SP_1578 – Methyltransferase in Streptococcus pneumoniae

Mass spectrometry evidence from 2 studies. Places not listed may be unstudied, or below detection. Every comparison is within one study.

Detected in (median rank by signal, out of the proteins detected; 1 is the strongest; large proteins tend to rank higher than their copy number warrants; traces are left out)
  cultured cells	rank 430 of 1100 (2 studies, 240 to 620)

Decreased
  Streptococcus pneumoniae strain BHN100 cultured to exponential phase | in vivo-mimicking metal medium (IVM-CDM) vs standard CDM | 7.1-fold (n=3)
  Streptococcus pneumoniae strain BHN418 cultured to exponential phase | in vivo-mimicking metal medium (IVM-CDM) vs standard CDM | 12-fold (n=3)